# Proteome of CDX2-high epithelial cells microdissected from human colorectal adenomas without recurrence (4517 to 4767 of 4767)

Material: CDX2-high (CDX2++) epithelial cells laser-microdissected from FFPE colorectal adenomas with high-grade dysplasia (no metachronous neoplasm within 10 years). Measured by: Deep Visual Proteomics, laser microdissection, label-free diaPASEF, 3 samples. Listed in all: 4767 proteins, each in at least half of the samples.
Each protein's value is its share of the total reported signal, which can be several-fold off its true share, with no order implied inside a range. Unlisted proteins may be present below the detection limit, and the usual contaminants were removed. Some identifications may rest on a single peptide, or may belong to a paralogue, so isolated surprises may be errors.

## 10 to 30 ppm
{"gene": "AAK1", "protein name": "AP2-associated protein kinase 1"}
{"gene": "ABCD1", "protein name": "ATP-binding cassette sub-family D member 1"}
{"gene": "ACP6", "protein name": "Lysophosphatidic acid phosphatase type 6"}
{"gene": "AGAP1", "protein name": "Arf-GAP with GTPase, ANK repeat and PH domain-containing protein 1"}
{"gene": "AKT1S1", "protein name": "Proline-rich AKT1 substrate 1"}
{"gene": "ALDH3B1", "protein name": "Aldehyde dehydrogenase family 3 member B1"}
{"gene": "AMT", "protein name": "Aminomethyltransferase, mitochondrial"}
{"gene": "ANKRD17", "protein name": "Ankyrin repeat domain-containing protein 17"}
{"gene": "AP1S3", "protein name": "AP-1 complex subunit sigma-3"}
{"gene": "ATP2C2", "protein name": "Calcium-transporting ATPase type 2C member 2"}
{"gene": "ATP6AP1", "protein name": "V-type proton ATPase subunit S1"}
{"gene": "BCL9", "protein name": "B-cell CLL/lymphoma 9 protein"}
{"gene": "BUD23", "protein name": "18S rRNA (guanine-N(7))-methyltransferase"}
{"gene": "C8G", "protein name": "Complement component C8 gamma chain"}
{"gene": "CACTIN", "protein name": "Splicing factor Cactin"}
{"gene": "CASP7", "protein name": "Caspase 7"}
{"gene": "CBR3", "protein name": "Carbonyl reductase [NADPH] 3"}
{"gene": "CCDC86", "protein name": "Coiled-coil domain-containing protein 86"}
{"gene": "CCDC97", "protein name": "Coiled-coil domain-containing protein 97"}
{"gene": "CDC42EP1", "protein name": "Cdc42 effector protein 1"}
{"gene": "CDK13", "protein name": "Cyclin-dependent kinase 13"}
{"gene": "CDK5RAP1", "protein name": "Mitochondrial tRNA methylthiotransferase CDK5RAP1"}
{"gene": "CFAP298", "protein name": "Cilia- and flagella-associated protein 298"}
{"gene": "CFH", "protein name": "Complement factor H"}
{"gene": "CHID1", "protein name": "Chitinase domain-containing protein 1"}
{"gene": "CLDN1", "protein name": "Claudin-1"}
{"gene": "CLDN12", "protein name": "Claudin-12"}
{"gene": "CMTR1", "protein name": "Cap-specific mRNA (nucleoside-2'-O-)-methyltransferase 1"}
{"gene": "COMMD10", "protein name": "COMM domain-containing protein 10"}
{"gene": "CPEB4", "protein name": "CPEB4 protein"}
{"gene": "CRIP2", "protein name": "Cysteine-rich protein 2"}
{"gene": "CTU2", "protein name": "Cytoplasmic tRNA 2-thiolation protein 2"}
{"gene": "CYP20A1", "protein name": "Cytochrome P450 20A1"}
{"gene": "DCAF11", "protein name": "DDB1- and CUL4-associated factor 11"}
{"gene": "DGAT1", "protein name": "Diacylglycerol O-acyltransferase 1"}
{"gene": "DHTKD1", "protein name": "2-oxoadipate dehydrogenase complex component E1"}
{"gene": "DNAJB12", "protein name": "DnaJ homolog subfamily B member 12"}
{"gene": "ECE1", "protein name": "Endothelin-converting enzyme 1"}
{"gene": "EHMT1", "protein name": "Histone-lysine N-methyltransferase EHMT1"}
{"gene": "ESF1", "protein name": "ESF1 homolog"}
{"gene": "EXPH5", "protein name": "Exophilin-5"}
{"gene": "FAM169A", "protein name": "Soluble lamin-associated protein of 75 kDa"}
{"gene": "FAM177A1", "protein name": "Protein FAM177A1"}
{"gene": "FAM8A1", "protein name": "Protein FAM8A1"}
{"gene": "FAM98A", "protein name": "Protein FAM98A"}
{"gene": "FAR2", "protein name": "Fatty acyl-CoA reductase 2"}
{"gene": "FARP2", "protein name": "FERM, ARHGEF and pleckstrin domain-containing protein 2"}
{"gene": "FBLN1", "protein name": "Fibulin-1"}
{"gene": "FCGRT", "protein name": "IgG receptor FcRn large subunit p51"}
{"gene": "FERMT2", "protein name": "Fermitin family homolog 2"}
{"gene": "GALNS", "protein name": "N-acetylgalactosamine-6-sulfatase"}
{"gene": "GGA3", "protein name": "ADP-ribosylation factor-binding protein GGA3"}
{"gene": "GGT6", "protein name": "Glutathione hydrolase 6"}
{"gene": "GID8", "protein name": "Glucose-induced degradation protein 8 homolog"}
{"gene": "GLCE", "protein name": "D-glucuronyl C5-epimerase"}
{"gene": "HDAC4", "protein name": "Histone deacetylase 4"}
{"gene": "HEATR5A", "protein name": "HEAT repeat-containing protein 5A"}
{"gene": "HHLA2", "protein name": "HERV-H LTR-associating protein 2"}
{"gene": "ID1", "protein name": "DNA-binding protein inhibitor ID-1"}
{"gene": "IFITM2", "protein name": "Interferon-induced transmembrane protein 2"}
{"gene": "IFNGR1", "protein name": "Interferon gamma receptor 1"}
{"gene": "IGLV3-21", "protein name": "Immunoglobulin lambda variable 3-21"}
{"gene": "IKBKG", "protein name": "NF-kappa-B essential modulator"}
{"gene": "INAVA", "protein name": "Innate immunity activator protein"}
{"gene": "ISG20", "protein name": "Interferon-stimulated gene 20 kDa protein"}
{"gene": "KIF1B", "protein name": "plus-end-directed kinesin ATPase"}
{"gene": "KIF22", "protein name": "Kinesin-like protein KIF22"}
{"gene": "KLF5", "protein name": "Krueppel-like factor 5"}
{"gene": "LPGAT1", "protein name": "Acyl-CoA:lysophosphatidylglycerol acyltransferase 1"}
{"gene": "LRCH4", "protein name": "Leucine-rich repeat and calponin homology domain-containing protein 4"}
{"gene": "LRWD1", "protein name": "Leucine-rich repeat and WD repeat-containing protein 1"}
{"gene": "MAGI1", "protein name": "Membrane-associated guanylate kinase, WW and PDZ domain-containing protein 1"}
{"gene": "MAN1B1", "protein name": "Endoplasmic reticulum mannosyl-oligosaccharide 1,2-alpha-mannosidase"}
{"gene": "MAP2K2", "protein name": "Dual specificity mitogen-activated protein kinase kinase 2"}
{"gene": "MAP3K20", "protein name": "Mitogen-activated protein kinase kinase kinase 20"}
{"gene": "MARK3", "protein name": "MAP/microtubule affinity-regulating kinase 3"}
{"gene": "METTL15", "protein name": "12S rRNA N(4)-cytidine methyltransferase METTL15"}
{"gene": "MFN1", "protein name": "Mitofusin-1"}
{"gene": "MLPH", "protein name": "Melanophilin"}
{"gene": "MMGT1", "protein name": "ER membrane protein complex subunit 5"}
{"gene": "MOB4", "protein name": "MOB-like protein phocein"}
{"gene": "MORC2", "protein name": "ATPase MORC2"}
{"gene": "MT-ND4", "protein name": "NADH-ubiquinone oxidoreductase chain 4"}
{"gene": "MTFP1", "protein name": "Mitochondrial fission process protein 1"}
{"gene": "MTX3", "protein name": "Metaxin-3"}
{"gene": "NAA20", "protein name": "N-alpha-acetyltransferase 20"}
{"gene": "NFYB", "protein name": "Nuclear transcription factor Y subunit beta"}
{"gene": "NR2C2AP", "protein name": "Nuclear receptor 2C2-associated protein"}
{"gene": "NRM", "protein name": "Nurim"}
{"gene": "NUDT18", "protein name": "8-oxo-dGDP phosphatase NUDT18"}
{"gene": "ORC2", "protein name": "Origin recognition complex subunit 2"}
{"gene": "ORM2", "protein name": "Alpha-1-acid glycoprotein 2"}
{"gene": "OXSM", "protein name": "3-oxoacyl-[acyl-carrier-protein] synthase, mitochondrial"}
{"gene": "PARP12", "protein name": "Protein mono-ADP-ribosyltransferase PARP12"}
{"gene": "PAXBP1", "protein name": "PAX3- and PAX7-binding protein 1"}
{"gene": "PCK1", "protein name": "Phosphoenolpyruvate carboxykinase, cytosolic [GTP]"}
{"gene": "PDK2", "protein name": "[Pyruvate dehydrogenase (acetyl-transferring)] kinase isozyme 2, mitochondrial"}
{"gene": "PDPK1", "protein name": "3-phosphoinositide-dependent protein kinase 1"}
{"gene": "PECR", "protein name": "Peroxisomal trans-2-enoyl-CoA reductase"}
{"gene": "PFN2", "protein name": "Profilin"}
{"gene": "PHKG2", "protein name": "Phosphorylase b kinase gamma catalytic chain, liver/testis isoform"}
{"gene": "PI4K2B", "protein name": "Phosphatidylinositol 4-kinase type 2-beta"}
{"gene": "PIAS1", "protein name": "E3 SUMO-protein ligase PIAS1"}
{"gene": "PIGG", "protein name": "GPI ethanolamine phosphate transferase 2, catalytic subunit"}
{"gene": "PLCD3", "protein name": "1-phosphatidylinositol 4,5-bisphosphate phosphodiesterase delta-3"}
{"gene": "PLEKHG3", "protein name": "Pleckstrin homology domain-containing family G member 3"}
{"gene": "POLE4", "protein name": "DNA polymerase epsilon subunit 4"}
{"gene": "POLRMT", "protein name": "DNA-directed RNA polymerase, mitochondrial"}
{"gene": "PPP1R14B", "protein name": "Protein phosphatase 1 regulatory subunit 14B"}
{"gene": "PPP4R2", "protein name": "Serine/threonine-protein phosphatase 4 regulatory subunit 2"}
{"gene": "PRKD2", "protein name": "Serine/threonine-protein kinase D2"}
{"gene": "PTAR1", "protein name": "Protein prenyltransferase alpha subunit repeat-containing protein 1"}
{"gene": "PTDSS1", "protein name": "Phosphatidylserine synthase 1"}
{"gene": "RALGAPB", "protein name": "Ral GTPase-activating protein subunit beta"}
{"gene": "RBM33", "protein name": "RNA-binding protein 33"}
{"gene": "RDH10", "protein name": "Retinol dehydrogenase 10"}
{"gene": "RING1", "protein name": "E3 ubiquitin-protein ligase RING1"}
{"gene": "RIPK1", "protein name": "Receptor-interacting serine/threonine-protein kinase 1"}
{"gene": "RIPK3", "protein name": "Receptor-interacting serine/threonine-protein kinase 3"}
{"gene": "RPP25", "protein name": "Ribonuclease P protein subunit p25"}
{"gene": "RUSC1", "protein name": "AP-4 complex accessory subunit RUSC1"}
{"gene": "SCAF11", "protein name": "Protein SCAF11"}
{"gene": "SCAF8", "protein name": "SR-related CTD associated factor 8"}
{"gene": "SCFD2", "protein name": "Sec1 family domain-containing protein 2"}
{"gene": "SCGB2A1", "protein name": "Mammaglobin-B"}
{"gene": "SENP1", "protein name": "Sentrin-specific protease 1"}
{"gene": "SERPINE2", "protein name": "Glia-derived nexin"}
{"gene": "SHOC2", "protein name": "Leucine-rich repeat protein SHOC-2"}
{"gene": "SHROOM1", "protein name": "Protein Shroom1"}
{"gene": "SHROOM3", "protein name": "Protein Shroom3"}
{"gene": "SIPA1L3", "protein name": "Signal-induced proliferation-associated 1-like protein 3"}
{"gene": "SLC29A1", "protein name": "Equilibrative nucleoside transporter 1"}
{"gene": "SLC30A5", "protein name": "Proton-coupled zinc antiporter SLC30A5"}
{"gene": "SLC4A1AP", "protein name": "Kanadaptin"}
{"gene": "SMG8", "protein name": "Nonsense-mediated mRNA decay factor SMG8"}
{"gene": "SMN1", "protein name": "Survival motor neuron protein"}
{"gene": "SMPD3", "protein name": "Sphingomyelin phosphodiesterase 3"}
{"gene": "SNX17", "protein name": "Sorting nexin-17"}
{"gene": "SNX6", "protein name": "Sorting nexin"}
{"gene": "SPAG1", "protein name": "Sperm-associated antigen 1"}
{"gene": "SRBD1", "protein name": "S1 RNA-binding domain-containing protein 1"}
{"gene": "SRP19", "protein name": "Signal recognition particle 19 kDa protein"}
{"gene": "STAT2", "protein name": "Signal transducer and activator of transcription 2"}
{"gene": "SYNRG", "protein name": "Synergin gamma"}
{"gene": "TAF4", "protein name": "Transcription initiation factor TFIID subunit 4"}
{"gene": "TAF7", "protein name": "Transcription initiation factor TFIID subunit 7"}
{"gene": "TBC1D8B", "protein name": "TBC1 domain family member 8B"}
{"gene": "TBK1", "protein name": "Serine/threonine-protein kinase TBK1"}
{"gene": "TDRD7", "protein name": "Tudor domain-containing protein 7"}
{"gene": "TDRKH", "protein name": "Tudor and KH domain-containing protein"}
{"gene": "TMED3", "protein name": "Transmembrane emp24 domain-containing protein 3"}
{"gene": "TMEM41A", "protein name": "Transmembrane protein 41A"}
{"gene": "TRIM32", "protein name": "E3 ubiquitin-protein ligase TRIM32"}
{"gene": "TRIM72", "protein name": "Tripartite motif-containing protein 72"}
{"gene": "TSPYL1", "protein name": "Testis-specific Y-encoded-like protein 1"}
{"gene": "UBAC1", "protein name": "Ubiquitin-associated domain-containing protein 1"}
{"gene": "UBE2A", "protein name": "Ubiquitin conjugating enzyme E2 A"}
{"gene": "UGT1A10", "protein name": "UDP-glucuronosyltransferase 1A10"}
{"gene": "UHRF2", "protein name": "E3 ubiquitin-protein ligase UHRF2"}
{"gene": "URM1", "protein name": "Ubiquitin-related modifier 1"}
{"gene": "USP24", "protein name": "Ubiquitin carboxyl-terminal hydrolase 24"}
{"gene": "VKORC1L1", "protein name": "Vitamin K epoxide reductase complex subunit 1-like protein 1"}
{"gene": "VPS45", "protein name": "Vacuolar protein sorting-associated protein 45"}
{"gene": "VPS50", "protein name": "Syndetin"}
{"gene": "VRK3", "protein name": "Serine/threonine-protein kinase VRK3"}
{"gene": "WAPL", "protein name": "Wings apart-like protein homolog"}
{"gene": "WDR5", "protein name": "WD repeat-containing protein 5"}
{"gene": "WDR55", "protein name": "WD repeat-containing protein 55"}
{"gene": "ZFP36L2", "protein name": "mRNA decay activator protein ZFP36L2"}
{"gene": "ZNF579", "protein name": "Zinc finger protein 579"}
{"gene": "ZNF687", "protein name": "Zinc finger protein 687"}
{"gene": "ZNFX1", "protein name": "NFX1-type zinc finger-containing protein 1"}

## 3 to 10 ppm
{"symbol": "AGAP3", "protein name": "Arf-GAP with GTPase, ANK repeat and PH domain-containing protein 3"}
{"symbol": "ARHGEF12", "protein name": "Rho guanine nucleotide exchange factor 12"}
{"symbol": "ARL6IP4", "protein name": "ADP-ribosylation factor-like protein 6-interacting protein 4"}
{"symbol": "ARMT1", "protein name": "Damage-control phosphatase ARMT1"}
{"symbol": "BRD7", "protein name": "Bromodomain-containing protein 7"}
{"symbol": "BTF3L4", "protein name": "Transcription factor BTF3 homolog 4"}
{"symbol": "CHST5", "protein name": "Carbohydrate sulfotransferase 5"}
{"symbol": "CISD1", "protein name": "CDGSH iron-sulfur domain-containing protein 1"}
{"symbol": "CLDN2", "protein name": "Claudin-2"}
{"symbol": "COIL", "protein name": "Coilin"}
{"symbol": "DMAP1", "protein name": "DNA methyltransferase 1-associated protein 1"}
{"symbol": "DNAJC1", "protein name": "DnaJ homolog subfamily C member 1"}
{"symbol": "EDC3", "protein name": "Enhancer of mRNA-decapping protein 3"}
{"symbol": "EDEM3", "protein name": "ER degradation-enhancing alpha-mannosidase-like protein 3"}
{"symbol": "EIF2D", "protein name": "Eukaryotic translation initiation factor 2D"}
{"symbol": "EIF4EBP2", "protein name": "Eukaryotic translation initiation factor 4E-binding protein 2"}
{"symbol": "EPB41L5", "protein name": "Band 4.1-like protein 5"}
{"symbol": "FAAH", "protein name": "Fatty-acid amide hydrolase 1"}
{"symbol": "FKBP5", "protein name": "Peptidyl-prolyl cis-trans isomerase FKBP5"}
{"symbol": "FUT4", "protein name": "Alpha-(1,3)-fucosyltransferase 4"}
{"symbol": "GCHFR", "protein name": "GTP cyclohydrolase 1 feedback regulatory protein"}
{"symbol": "KAT7", "protein name": "Histone acetyltransferase KAT7"}
{"symbol": "KDELR1", "protein name": "ER lumen protein-retaining receptor 1"}
{"symbol": "KIF11", "protein name": "Kinesin-like protein KIF11"}
{"symbol": "KRTCAP2", "protein name": "Dolichyl-diphosphooligosaccharide--protein glycosyltransferase subunit KCP2"}
{"symbol": "LAMA5", "protein name": "Laminin subunit alpha-5"}
{"symbol": "LLPH", "protein name": "Protein LLP homolog"}
{"symbol": "MAFF", "protein name": "Transcription factor MafF"}
{"symbol": "MANBA", "protein name": "Beta-mannosidase"}
{"symbol": "MED8", "protein name": "Mediator of RNA polymerase II transcription subunit 8"}
{"symbol": "MEN1", "protein name": "Menin"}
{"symbol": "MICU1", "protein name": "Calcium uptake protein 1, mitochondrial"}
{"symbol": "MIOS", "protein name": "GATOR2 complex protein MIOS"}
{"symbol": "MLST8", "protein name": "Target of rapamycin complex subunit LST8"}
{"symbol": "MPP7", "protein name": "MAGUK p55 subfamily member 7"}
{"symbol": "MSTO1", "protein name": "Protein misato homolog 1"}
{"symbol": "MTMR14", "protein name": "Phosphatidylinositol-3,5-bisphosphate 3-phosphatase MTMR14"}
{"symbol": "MTO1", "protein name": "5-taurinomethyluridine-[tRNA] synthase subunit MTO1, mitochondrial"}
{"symbol": "NCBP2AS2", "protein name": "Protein NCBP2AS2"}
{"symbol": "NUBP2", "protein name": "Cytosolic Fe-S cluster assembly factor NUBP2"}
{"symbol": "NUDT14", "protein name": "Uridine diphosphate glucose pyrophosphatase NUDT14"}
{"symbol": "OPTN", "protein name": "Optineurin"}
{"symbol": "OSBPL9", "protein name": "Oxysterol-binding protein-related protein 9"}
{"symbol": "PARP10", "protein name": "Protein mono-ADP-ribosyltransferase PARP10"}
{"symbol": "PCBD2", "protein name": "Pterin-4-alpha-carbinolamine dehydratase 2"}
{"symbol": "PCID2", "protein name": "PCI domain-containing protein 2"}
{"symbol": "PIEZO1", "protein name": "Piezo-type mechanosensitive ion channel component 1"}
{"symbol": "PIK3R4", "protein name": "Phosphoinositide 3-kinase regulatory subunit 4"}
{"symbol": "POMP", "protein name": "Proteasome maturation protein"}
{"symbol": "PRCC", "protein name": "Proline-rich protein PRCC"}
{"symbol": "PTPN3", "protein name": "Tyrosine-protein phosphatase non-receptor type 3"}
{"symbol": "PTRH1", "protein name": "Peptidyl-tRNA hydrolase"}
{"symbol": "RAC2", "protein name": "Ras-related C3 botulinum toxin substrate 2"}
{"symbol": "RALBP1", "protein name": "RalA-binding protein 1"}
{"symbol": "RHBDD2", "protein name": "Rhomboid domain-containing protein 2"}
{"symbol": "RPAP1", "protein name": "RNA polymerase II-associated protein 1"}
{"symbol": "RPUSD3", "protein name": "Mitochondrial mRNA pseudouridine synthase RPUSD3"}
{"symbol": "RSL24D1", "protein name": "Probable ribosome biogenesis protein RLP24"}
{"symbol": "RTF2", "protein name": "Replication termination factor 2"}
{"symbol": "SDR39U1", "protein name": "Epimerase family protein SDR39U1"}
{"symbol": "SHARPIN", "protein name": "Sharpin"}
{"symbol": "SIRT3", "protein name": "NAD-dependent protein deacetylase sirtuin-3, mitochondrial"}
{"symbol": "SLC1A4", "protein name": "Neutral amino acid transporter A"}
{"symbol": "SLC39A14", "protein name": "Metal cation symporter ZIP14"}
{"symbol": "SLC9A1", "protein name": "Sodium/hydrogen exchanger 1"}
{"symbol": "SMC5", "protein name": "Structural maintenance of chromosomes protein 5"}
{"symbol": "SNRPC", "protein name": "U1 small nuclear ribonucleoprotein C"}
{"symbol": "SP1", "protein name": "Transcription factor Sp1"}
{"symbol": "ST6GALNAC1", "protein name": "Alpha-N-acetylgalactosaminide alpha-2,6-sialyltransferase 1"}
{"symbol": "TAF4B", "protein name": "Transcription initiation factor TFIID subunit 4B"}
{"symbol": "TIMM10B", "protein name": "Mitochondrial import inner membrane translocase subunit Tim10 B"}
{"symbol": "TMEM147", "protein name": "BOS complex subunit TMEM147"}
{"symbol": "TNIP1", "protein name": "TNFAIP3-interacting protein 1"}
{"symbol": "TUBGCP6", "protein name": "Gamma-tubulin complex component 6"}
{"symbol": "TXNIP", "protein name": "Thioredoxin-interacting protein"}
{"symbol": "WDR82", "protein name": "WD repeat-containing protein 82"}
{"symbol": "ZFAND6", "protein name": "Zinc finger AN1-type containing 6"}
{"symbol": "ZNF593", "protein name": "Zinc finger protein 593"}
{"symbol": "ZNF830", "protein name": "Zinc finger protein 830"}